suds-3 DUF2040 domain-containing protein, Caenorhabditis elegans [Q564Z8]

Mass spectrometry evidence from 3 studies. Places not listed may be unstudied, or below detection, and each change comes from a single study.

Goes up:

  whole L1 larvae of Caenorhabditis elegans (wild type N2); UV-B (60 mJ/cm2, 6 h) vs mock treatment: 1.8x (n=5)
  whole L1 larvae of Caenorhabditis elegans lin-52(n771) mutants; UV-B (60 mJ/cm2, 6 h) vs mock treatment: 1.9x (n=5)
  whole Caenorhabditis elegans worms; ufd-3 mutant vs wild type: 1.7x (n=3)
  1-day-old adult Caenorhabditis elegans wild-type worms; cisplatin (300 ug/ml, 6 h) vs untreated: 1.5x (n=4)
  1-day-old adult Caenorhabditis elegans sek-1 mutant worms; cisplatin (300 ug/ml, 6 h) vs untreated, in sek-1 mutants: 1.9x (n=4)